## SEMA3A, Semaphorin 3A in Macaca mulatta

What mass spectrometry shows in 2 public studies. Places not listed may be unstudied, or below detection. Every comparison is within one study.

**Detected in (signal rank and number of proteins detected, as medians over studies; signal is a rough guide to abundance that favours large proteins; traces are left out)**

• pituitary gland [#4100 of 7200 (1 study)]

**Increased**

• gestation day 110 vs day 85, in albumin-depleted amniotic fluid from pregnant rhesus macaques: 1.7× (n=7)
• gestation day 135 vs day 85, in albumin-depleted amniotic fluid from pregnant rhesus macaques: 3.2× (n=7)